manB, Phosphomannomutase, Burkholderia cenocepacia [B4ECD4]

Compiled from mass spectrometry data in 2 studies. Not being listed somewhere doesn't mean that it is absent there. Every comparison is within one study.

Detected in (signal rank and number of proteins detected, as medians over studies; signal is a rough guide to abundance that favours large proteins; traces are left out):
- cultured cells: #170 of 2200 (2 studies, 150 to 180)

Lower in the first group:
- OGC deletion vs wild type [Burkholderia cenocepacia K56-2 whole cells grown in LB]: 1.6× (n=5)
- pglL and OGC double deletion vs wild type [Burkholderia cenocepacia K56-2 whole cells grown in LB]: 1.5× (n=5)